# Chlorocebus sabaeus EIF3F (Eukaryotic translation initiation factor 3 subunit F)

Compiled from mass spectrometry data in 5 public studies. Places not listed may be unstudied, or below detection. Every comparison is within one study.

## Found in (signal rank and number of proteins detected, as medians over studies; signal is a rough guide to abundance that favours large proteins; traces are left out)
• COS-7 cells | no. 640 of 7900 (1 study)
• Vero E6 cells (Chlorocebus sabaeus with Severe acute respiratory syndrome coronavirus 2) | no. 800 of 3000 (4 studies, 330 to 2000)
• Vero E6 cells | no. 2100 of 6100 (1 study)